# Homo sapiens B3KM97, cDNA FLJ10554 fis, clone NT2RP2002385, highly similar to Synaptic glycoprotein SC2

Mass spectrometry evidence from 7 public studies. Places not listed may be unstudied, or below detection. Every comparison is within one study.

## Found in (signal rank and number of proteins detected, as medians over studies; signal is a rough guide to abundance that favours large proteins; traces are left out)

• T2 cells; #720 of 4700 (1 study)
• coronary artery smooth muscle cells; #1300 of 3600 (2 studies, 1200 to 1400)
• gingival fibroblasts (Homo sapiens with Human alphaherpesvirus 1); #1700 of 5200 (1 study)
• T24 cells; #2100 of 5700 (1 study)
• blood platelets; #2000 of 4100 (1 study)

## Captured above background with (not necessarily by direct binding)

• chromatin immunoprecipitates from doxycycline-induced human H9-TCF7L1 embryonic stem cells; anti-FLAG (FLAG-TCF7L1) pull-down vs IgG control: quantified only in FLAG-TCF7L1 (n=3)